La-related protein 6A (LARP6A), Arabidopsis thaliana

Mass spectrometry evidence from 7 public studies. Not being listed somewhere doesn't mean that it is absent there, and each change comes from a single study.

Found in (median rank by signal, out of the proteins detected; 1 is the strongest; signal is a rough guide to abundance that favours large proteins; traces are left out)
* seedling: rank 2700 of 5800 (3 studies, 1100 to 3000)
* whole plant: rank 3900 of 10000 (1 study)

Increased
* snap33-1 mutant vs wild type, in 12-day-old Arabidopsis thaliana seedlings: 2.3-fold (n=3)

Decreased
* 10 mM KNO3 vs 1 mM KNO3, in anac mutant, in roots of 11-day-old Arabidopsis thaliana seedlings: 430-fold (n=3)
* lon1-1 mutant vs wild type Col-0, in 8-day-old dark-grown seedlings of Arabidopsis thaliana: 1.9-fold (n=3)

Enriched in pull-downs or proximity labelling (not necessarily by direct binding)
* AtGRP7 RNA-bait pull-down vs empty beads, in pull-downs with beads from nucleoplasmic protein extract of Arabidopsis thaliana: 2.7-fold (n=4)